isovaleryl-CoA dehydrogenase, mitochondrial (NP_001161107.1), Sus scrofa

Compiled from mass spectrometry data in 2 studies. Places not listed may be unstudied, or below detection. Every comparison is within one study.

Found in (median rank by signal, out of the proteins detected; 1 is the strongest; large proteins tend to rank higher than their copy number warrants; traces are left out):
* heart — rank 240 of 1300 (2 studies, 230 to 240)
* skeletal muscle (thigh) — rank 630 of 1700 (1 study)
* skeletal muscle (upper arm) — rank 640 of 1600 (1 study)
* skeletal muscle — rank 760 of 1800 (2 studies, 720 to 790)
* triceps brachii muscle — rank 560 of 950 (1 study)
* biceps femoris muscle — rank 600 of 910 (1 study)

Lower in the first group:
* DMD exon 52 deletion vs wild type, younger than 1 week — skeletal muscle of domestic pigs — 2.1× (n=4)